## adk, Adenylate kinase, Lactococcus lactis

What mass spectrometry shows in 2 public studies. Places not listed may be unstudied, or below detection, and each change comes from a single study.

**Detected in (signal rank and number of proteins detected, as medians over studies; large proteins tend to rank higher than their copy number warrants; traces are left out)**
cultured cells — #250 of 1000 (1 study)
cultured cells — #250 of 890 (1 study)

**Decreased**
Lactococcus lactis subsp. lactis biovar diacetylactis FM03 cells from lactose-limited chemostats; pH 8 vs pH 6: 2.3x (n=4)